# Splicing factor saf5 (saf5) in Schizosaccharomyces pombe

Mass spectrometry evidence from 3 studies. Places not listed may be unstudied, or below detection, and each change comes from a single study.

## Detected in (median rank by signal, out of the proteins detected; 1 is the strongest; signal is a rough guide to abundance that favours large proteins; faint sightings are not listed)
  cultured cells: no. 2300 of 3600 (1 study)

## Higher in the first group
  thiamine (5 h, slp1 repression) vs 0 h, in fission yeast p41-nmt1:slp1 cells grown in EMM: 1.6× (n=4)
  phosphate-free medium for 8 h vs before starvation, in Schizosaccharomyces pombe whole-cell lysates: 1.4×
  phosphate-free medium for 12 h vs before starvation, in Schizosaccharomyces pombe whole-cell lysates: 1.4×
  phosphate-free medium for 24 h vs before starvation, in Schizosaccharomyces pombe whole-cell lysates: 1.6×